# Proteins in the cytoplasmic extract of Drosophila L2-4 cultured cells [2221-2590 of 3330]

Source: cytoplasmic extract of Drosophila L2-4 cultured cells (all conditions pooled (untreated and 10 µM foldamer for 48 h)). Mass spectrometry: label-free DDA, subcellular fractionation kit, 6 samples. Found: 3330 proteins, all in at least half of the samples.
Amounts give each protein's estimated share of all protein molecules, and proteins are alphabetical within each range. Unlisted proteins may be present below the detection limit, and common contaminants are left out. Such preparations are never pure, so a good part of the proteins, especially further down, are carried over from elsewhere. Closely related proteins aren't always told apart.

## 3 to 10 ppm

| gene name | name |
| --- | --- |
| 4EHP | Eukaryotic translation initiation factor 4E homologous protein, isoform A |
| A4UZI0 | Kinesin heavy chain 73, isoform C |
| Aatf | Protein Aatf |
| Abl | Tyrosine-protein kinase Abl |
| Ack | Activated Cdc42 kinase Ack |
| Ada | Adenosine deaminase-like protein |
| Ae2 | Anion exchange protein |
| Alg11 | GDP-Man:Man(3)GlcNAc(2)-PP-Dol alpha-1,2-mannosyltransferase |
| Ank | Ankyrin, isoform B |
| anon-37B-2 | Calcium load-activated calcium channel |
| anon-EST:fe1H12 | Uncharacterized protein, isoform E |
| AP-2sigma | AP complex subunit sigma |
| APC4 | Anaphase-promoting complex subunit 4 |
| ApepP | Xaa-Pro aminopeptidase ApepP |
| armi | Probable RNA helicase armi |
| ash2 | Set1/Ash2 histone methyltransferase complex subunit ASH2 |
| Atat | Alpha-tubulin N-acetyltransferase 1 |
| Atg18a | WD repeat domain phosphoinositide-interacting protein 2 |
| ATPsynG | ATP synthase subunit |
| barr | Condensin complex subunit 2 |
| BcDNA:RE30346 | Uncharacterized protein, isoform C |
| BcDNA:RH09070 | RH09070p |
| beg | Probable malonyl-CoA-acyl carrier protein transacylase, mitochondrial |
| BEST:GH22856 | Glycogen debrancher |
| BEST:LD29336 | CG8326-PA |
| boi | Brother of ihog, isoform B |
| Bre1 | E3 ubiquitin-protein ligase Bre1 |
| Brr2 | U5 small nuclear ribonucleoprotein 200 kDa helicase |
| Bruce | BIR repeat containing ubiquitin-conjugating enzyme, isoform C |
| Bx42 | Puff-specific protein Bx42 |
| Cap-G | Chromosome associated protein G, isoform F |
| CDase | Neutral ceramidase |
| cerv | E3 SUMO-protein ligase NSE2 |
| CG10341 | H/ACA ribonucleoprotein complex non-core subunit NAF1 |
| CG10551 | FI21747p1 |
| CG11007 | Thioredoxin-related transmembrane protein 2 homolog |
| CG11076-RA | Uncharacterized protein, isoform D |
| CG11337-RD | Polyribonucleotide nucleotidyltransferase |
| CG11342 | Probable RNA methyltransferase CG11342 |
| CG11779-RB | Mitochondrial import inner membrane translocase subunit TIM44 |
| CG13601 | Putative OPA3-like protein CG13603 |
| CG14261 | LD28220p |
| CG15027 | Translation machinery-associated protein 16 homolog |
| CG15099 | Protein DOP1 homolog |
| CG2614 | eEF1A lysine and N-terminal methyltransferase homolog |
| CG2691 | RRP12-like protein |
| CG2990-RB | DNA replication ATP-dependent helicase/nuclease |
| CG30022;CG30023 | Persulfide dioxygenase ETHE1, mitochondrial |
| CG31879 | LD45607p |
| CG31957 | Probable RNA-binding protein EIF1AD |
| CG5532 | Transmembrane protein 14 homolog |
| CG5568 | Uncharacterized protein, isoform C |
| cg5800 | RNA helicase |
| CG6263 | Phospholipid-transporting ATPase |
| CG6316 | LD47413p |
| CG7065 | Uncharacterized protein CG7065 |
| CG7477 | RE59232p |
| CG7741 | CWF19-like protein 1 homolog |
| CG8306 | Putative fatty acyl-CoA reductase CG8306 |
| CG8399 | Putative ferric-chelate reductase 1 homolog |
| CG8892-RB | UBX domain-containing protein 7 |
| cm | Carmine, isoform A |
| Cog3 | Conserved oligomeric Golgi complex subunit 3 |
| Coq9 | Ubiquinone biosynthesis protein COQ9, mitochondrial |
| CPT2 | Carnitine palmitoyltransferase 2 |
| CRIF | 39S ribosomal protein L59, mitochondrial |
| crq | Protein croquemort |
| CstF-50 | Cleavage stimulation factor 50 kDa subunit |
| cue | Protein cueball |
| CYC4 | RING-type E3 ubiquitin transferase |
| Cyp28c1 | Probable cytochrome P450 28c1 |
| dalao | Brahma associated protein 111kD |
| dally | Division abnormally delayed protein |
| Dbp45A | Probable ATP-dependent RNA helicase Dbp45A |
| Dbp73D | Probable ATP-dependent RNA helicase Dbp73D |
| Dg | Dystroglycan |
| dgt6 | Augmin complex subunit dgt6 |
| dia | Protein diaphanous |
| DIP2 | Disco-interacting protein 2 |
| Dlg5 | Discs large 5, isoform A |
| Dmel\CG10139 | GH05836p |
| Dmel\CG10375 | LD07883p |
| Dmel\CG10898 | LD28119p |
| Dmel\CG10927 | LD07624p |
| Dmel\CG11123 | RH42110p |
| Dmel\CG11200 | Carbonyl reductase, isoform A |
| Dmel\CG11586 | LD44732p |
| Dmel\CG11961 | FXNA-like protease |
| Dmel\CG11964 | LD41978p |
| Dmel\CG11970 | BcDNA.LD23876 |
| Dmel\CG12121 | RE59932p |
| Dmel\CG12325 | LD10780p |
| Dmel\CG1309 | GH07444p |
| Dmel\CG13185 | Midasin |
| Dmel\CG13667 | NADPH-dependent diflavin oxidoreductase 1 |
| Dmel\CG13795 | FI17140p1 |
| Dmel\CG13850 | GH07286p |
| Dmel\CG14346 | AT26258p |
| Dmel\CG14641 | Pre-mRNA-splicing factor RBM22 |
| Dmel\CG1671 | LD47550p |
| Dmel\CG18259 | FI13061p |
| Dmel\CG2100 | GM13341p |
| Dmel\CG2260 | LD41718p |
| Dmel\CG2608 | LD19544p |
| Dmel\CG2765 | MIP21584p |
| Dmel\CG2938 | LD22456p |
| Dmel\CG3040 | GM01152p |
| Dmel\CG3045 | GH14326p |
| Dmel\CG3061 | RH07106p |
| Dmel\CG31142 | GEO07715p1 |
| Dmel\CG33523 | LP10490p |
| Dmel\CG3594 | FI01540p |
| Dmel\CG3652 | Protein YIPF |
| Dmel\CG3735 | Uncharacterized protein, isoform A |
| Dmel\CG3860 | Oxysterol-binding protein |
| Dmel\CG3907 | GH07226p |
| Dmel\CG4291 | FI17537p1 |
| Dmel\CG4658 | RE10231p |
| Dmel\CG5292 | RE41712p |
| Dmel\CG5439 | LD35592p |
| Dmel\CG5447 | Ras modification protein ERF4 |
| Dmel\CG5516 | RE18415p |
| Dmel\CG6766 | Endoplasmic reticulum lectin 1 |
| Dmel\CG6962 | LD28817p |
| Dmel\CG6984 | Enoyl-CoA hydratase domain-containing protein 3, mitochondrial |
| Dmel\CG7272 | Sugar transporter SWEET |
| Dmel\CG7275 | DDB1- and CUL4-associated factor 13 |
| Dmel\CG7382 | Mitochondrial import inner membrane translocase subunit Tim21 |
| Dmel\CG7632 | SD17025p |
| Dmel\CG7737 | LD46713p |
| Dmel\CG8001 | GH28796p |
| Dmel\CG8097 | RE16047p |
| Dmel\CG8199 | 2-oxoisovalerate dehydrogenase subunit alpha |
| Dmel\CG8289 | Uncharacterized protein, isoform B |
| Dmel\CG8478 | LD23630p |
| Dmel\CG9018 | Uncharacterized protein, isoform A |
| Dmel\CG9636 | Uncharacterized protein, isoform D |
| Dmel\CG9775 | RE74585p |
| Dmel\CG9799 | WD repeat-containing protein 55 homolog |
| Dmel\CG9945 | DDB1- and CUL4-associated factor 11 homolog |
| dmGlut | Dietary and metabolic glutamate transporter |
| DmRH27 | RNA helicase |
| dom | Helicase domino |
| dos | Protein daughter of sevenless |
| Dscam1 | Cell adhesion molecule Dscam1 |
| dup | Double parked, isoform A |
| ebd1 | Earthbound 1 |
| EG:63B12.11 | GEO02601p1 |
| elm | Ethanol sensitive with low memory, isoform A |
| Elp2 | Elongator complex protein 2 |
| EndoB | Endophilin B, isoform C |
| Fas1 | Fasciclin-1 |
| Fatp | Fatty acid transport protein 1, isoform A |
| Fdx1 | Adrenodoxin-like protein 1, mitochondrial |
| Fgop2 | FGFR1 oncogene partner 2 homolog |
| fh | Frataxin homolog, mitochondrial |
| Fit1 | Unc-112-related protein |
| fs(1)h | Homeotic protein female sterile |
| fs(1)K10 | DNA-binding protein K10 |
| Fsn | F-box/SPRY domain-containing protein 1 |
| g | AP-3 complex subunit delta |
| GAPsec | TBC1 domain family member 13 |
| gas | carboxylesterase |
| gbb | Protein 60A |
| GCS1 | Glucosidase 1, isoform B |
| gek | Serine/threonine-protein kinase Genghis Khan |
| geminin | Geminin |
| Gga | Golgi-localized, gamma-adaptin ear containing, ARF binding protein |
| gi23171351 | FI21235p1 |
| GluRS-m | Glutamyl-tRNA synthetase |
| Golgin245 | Golgin-245 |
| Gorab | RAB6-interacting golgin |
| Gos28 | Golgi SNAP receptor complex member 1 |
| grp | Serine/threonine-protein kinase grp |
| Gyf | GIGYF family protein Gyf |
| Hsf | Heat shock factor protein |
| Ip259 | Ribosome biogenesis protein NSA2 homolog |
| isoQC | Glutaminyl-peptide cyclotransferase |
| Iswi | Chromatin-remodeling complex ATPase chain Iswi |
| JMJD6 | Bifunctional arginine demethylase and lysyl-hydroxylase JMJD6 |
| Kap-alpha1 | Importin subunit alpha |
| Karl | Karl, isoform A |
| Kcmf1 | E3 ubiquitin-protein ligase Kcmf1 |
| l(1)G0196 | Inositol hexakisphosphate and diphosphoinositol-pentakisphosphate kinase |
| l(1)G0289 | LD40707p |
| l(2)34Fd | Nucleolar protein 10 |
| l(2)k01209 | Uridine kinase |
| l(2)k09913 | Lethal (2) k09913, isoform G |
| l(2)tid | DnaJ homolog l(2)tid, mitochondrial |
| l(3)02640 | Hydroxymethylbilane synthase |
| l(3)07882 | Nucleolar protein 14 homolog |
| Lac | Lachesin |
| lace | serine C-palmitoyltransferase |
| LanA | Laminin subunit alpha |
| Lk6 | Lk6 kinase, isoform B |
| Mad1 | FI09619p |
| mael | Protein maelstrom |
| MAP1B | Methionine aminopeptidase |
| Marf | Transmembrane GTPase Marf |
| mdy | Aspartyl-tRNA synthetase, mitochondrial, isoform A |
| MED6 | Mediator of RNA polymerase II transcription subunit 6 |
| mEFG1 | Elongation factor G, mitochondrial |
| Meltrin | Meltrin, isoform D |
| Mettl14 | N(6)-adenosine-methyltransferase non-catalytic subunit METTL14 |
| Mettl3 | N(6)-adenosine-methyltransferase MT-A70-like protein |
| Mfap1 | Microfibrillar-associated protein 1 |
| mgl | Megalin, isoform A |
| mle | Dosage compensation regulator mle |
| Mocs2B | Molybdopterin synthase catalytic subunit |
| mod(mdg4) | Modifier of mdg4 |
| mof | Histone acetyltransferase MOF |
| Mpp6 | GEO07784p1 |
| mre11 | Double-strand break repair protein |
| mRpL16 | 39S ribosomal protein L16, mitochondrial |
| mRpL3 | Mitochondrial ribosomal protein L3 |
| mRpL30 | 39S ribosomal protein L30, mitochondrial |
| mRpL37 | Large ribosomal subunit protein mL37 |
| mRpL39 | Large ribosomal subunit protein mL39 |
| mRpL41 | Large ribosomal subunit protein mL41 |
| mRpL47 | Large ribosomal subunit protein uL29m |
| mRpL50 | 39S ribosomal protein L50, mitochondrial |
| mRpS2 | Mitochondrial ribosomal protein S2 |
| mRpS25 | Small ribosomal subunit protein mS25 |
| mRpS26 | Small ribosomal subunit protein mS26 |
| mRpS29 | Small ribosomal subunit protein mS29 |
| mRpS6 | Small ribosomal subunit protein bS6m |
| mRpS9 | Mitochondrial ribosomal protein S9 |
| mrva | Lysosomal dipeptide transporter MFSD1 |
| Msh6 | Probable DNA mismatch repair protein Msh6 |
| MTA1-like | Metastasis associated 1-like, isoform B |
| mtd | Mustard, isoform V |
| Mtr3 | FI01414p |
| mxt | Eukaryotic translation initiation factor 4E-binding protein Mextli |
| mys | Integrin beta-PS |
| NAA20 |  |
| Naam | nicotinamidase |
| nAChRbeta3 | Nicotinic acetylcholine receptor beta 3 (Dbeta3) subunit |
| ND-30 | NADH dehydrogenase [ubiquinone] iron-sulfur protein 3, mitochondrial |
| ND-49 | Complex I-49kD |
| ND-B14.7 | Complex I-B14.7 |
| ND-B17 | Complex I-B17 |
| ND-B17.2 | NADH dehydrogenase [ubiquinone] 1 alpha subcomplex subunit 12 |
| ND-PDSW | NADH dehydrogenase [ubiquinone] 1 beta subcomplex subunit 10 |
| NdufAF3 | NADH dehydrogenase [ubiquinone] 1 alpha subcomplex assembly factor 3 |
| nemy | Glutaminase |
| NEST:bs33f03 | GPN-loop GTPase 3 |
| Nipsnap | Protein NipSnap |
| nmd | GH08677p |
| Noc2 | Nucleolar complex protein 2 |
| nrv2 | Sodium/potassium-transporting ATPase subunit beta-2 |
| Nsun5 | 28S rRNA (cytosine-C(5))-methyltransferase |
| Ntmt | Alpha N-terminal protein methyltransferase 1 |
| Nup133 | Nuclear pore complex protein Nup133 |
| Nup160 | Nuclear pore complex protein Nup160 homolog |
| Nup98-96 | Nuclear pore complex protein Nup98-Nup96 |
| Ostm1 | GH26007p |
| par-1 | Non-specific serine/threonine protein kinase |
| Parg | Poly(ADP-ribose) glycohydrolase |
| peo | Protein pendolino |
| Pepck1 | Phosphoenolpyruvate carboxykinase [GTP] |
| Pgant5 | Polypeptide N-acetylgalactosaminyltransferase 5 |
| Pgant7 | N-acetylgalactosaminyltransferase 7 |
| Pi4KIIalpha | Phosphatidylinositol 4-kinase type 2 |
| PIP4K | Phosphatidylinositol 5-phosphate 4-kinase, isoform A |
| Pkn | Protein kinase C |
| PlexA | Plexin A, isoform A |
| Pngl | Peptide-N(4)-(N-acetyl-beta-glucosaminyl)asparagine amidase |
| PolD1 | DNA polymerase delta catalytic subunit |
| Pop2 | CCR4-NOT transcription complex subunit 7 |
| Pp1alpha-96A | Serine/threonine-protein phosphatase alpha-1 isoform |
| Prim1 | DNA primase small subunit |
| prod | Regulatory protein zeste |
| Prp6 | PRP6 homolog |
| Psn | Presenilin homolog |
| Ptcd3 | Small ribosomal subunit protein mS39 |
| ptch | 28S rRNA (uridine-N(3))-methyltransferase |
| Q9VA71 | FI19924p1 |
| qkr54B | Quaking related 54B, isoform A |
| qkr58E-3 | QKR58E-3 |
| Rab21 | Rab21, isoform A |
| Ranbp11 | Importin beta11 |
| Ranbp16 | Ran-binding protein 16 |
| rb | AP-3 complex subunit beta |
| Rfc37 | Replication factor C subunit 2 |
| rho-4 | Rhomboid protease |
| RhoGAP16F | FI19895p1 |
| RhoGAP71E | Rho GTPase activating protein at 71E, isoform F |
| RluA-2 | RluA pseudouridine synthase 2, isoform C |
| rod | Rough deal |
| roh | Reduction of Rh1, isoform A |
| row | Relative of woc, isoform C |
| Rpt3R | 26S proteasome regulatory subunit 6B |
| Rrp42 | Ribosomal RNA-processing protein 42 |
| Rtf1 | RNA polymerase-associated protein Rtf1 |
| Sac1 | Phosphatidylinositol-3-phosphatase SAC1 |
| Saf-B | Scaffold attachment factor B, isoform B |
| Sara | Zinc finger FYVE domain-containing protein |
| sbr | Nuclear RNA export factor 1 |
| Sccpdh2 | RH49330p |
| schlank | LD18904p |
| SdhC | Succinate dehydrogenase cytochrome b560 subunit, mitochondrial |
| SF1 | Branchpoint-bridging protein |
| Sf3a1 | Splicing factor 3A subunit 1 |
| Sf3a2 | Splicing factor 3A subunit 2 |
| Sgsh | N-sulfoglucosamine sulfohydrolase |
| Shark | Tyrosine-protein kinase Shark |
| Shc | DShc protein |
| sigmar | Protein salivary glands marred |
| SKI3 | LP07472p |
| Ski6 | FI07225p |
| slgA | Proline dehydrogenase |
| SMC3 | Structural maintenance of chromosomes protein |
| snama | Something that sticks like glue, isoform A |
| snRNP-U1-70K | U1 small nuclear ribonucleoprotein 70 kDa |
| Snx21 | Sorting nexin 21, isoform B |
| Sou | GH10162p |
| spel1 | DNA mismatch repair protein spellchecker 1 |
| spin | Protein spinster |
| spoon | GM14014p |
| Spt6 | Transcription elongation factor SPT6 |
| SRPK | SR protein kinase, isoform A |
| Steep1 | STING ER exit protein |
| sti | non-specific serine/threonine protein kinase |
| Stim | Stromal interaction molecule homolog |
| Strica | DREAM |
| Stt3A | Dolichyl-diphosphooligosaccharide--protein glycotransferase |
| sturkopf | Lipid droplet-associated hydrolase |
| Su(dx) | E3 ubiquitin-protein ligase Su(dx) |
| su(f) | Protein suppressor of forked |
| Sur-8 | Leucine-rich repeat protein soc-2 homolog |
| Syf2 | Pre-mRNA-splicing factor Syf2 |
| Tango4 | Pleiotropic regulator 1 |
| TBPH | TAR DNA-binding protein 43 |
| Tdrd3 | Tudor domain-containing protein 3 |
| temp | LD45906p |
| TfIIA-L | Transcription initiation factor IIA subunit 1 |
| TfIIA-S | Transcription initiation factor IIA subunit 2 |
| TfIIB | Transcription initiation factor IIB |
| TfIIEbeta | Transcription initiation factor IIE subunit beta |
| TfIIFalpha | General transcription factor IIF subunit 1 |
| thoc5 | THO complex subunit 5 |
| Tim17b | Translocase of the inner mitochondrial membrane 17b, isoform A |
| tlk | Tousled-like kinase, isoform I |
| TM9SF3 | Transmembrane 9 superfamily member |
| TM9SF4 | Transmembrane 9 superfamily member |
| Tmf | FI19713p1 |
| Top3alpha | DNA topoisomerase 3-alpha |
| trio | Trio, isoform A |
| Trl | Transcription activator GAGA |
| Tsp96F | Tetraspanin |
| tyf | Twenty-four, isoform B |
| Ube3a | HECT-type E3 ubiquitin transferase |
| Ublcp1 | Ubiquitin-like domain-containing CTD phosphatase 1 |
| Usp16-45 | Ubiquitin carboxyl-terminal hydrolase 16/45 |
| Usp39 | Ubiquitin carboxyl-terminal hydrolase 39 |
| vkg | Viking, isoform A |
| Vps13 | Intermembrane lipid transfer protein Vps13 |
| Vps13B | Vacuolar protein sorting 13B, isoform A |
| Vps16A | Vacuolar protein sorting-associated protein 16 homolog |
| Vps45 | Vacuolar protein sorting-associated protein 45 |
| wap | DDB1- and CUL4-associated factor 7 |
| wdp | Protein windpipe |
| Wdr92 | IP21091p |
| wds | Protein will die slowly |
| XNP | Transcriptional regulator ATRX homolog |
| XRCC1 | FI04011p |
| YME1L | ATP-dependent zinc metalloprotease YME1L |
| Ythdc1 | YTH domain-containing protein 1 |
| Ythdf | YTH domain-containing family protein |
| Zw10 | Centromere/kinetochore protein zw10 |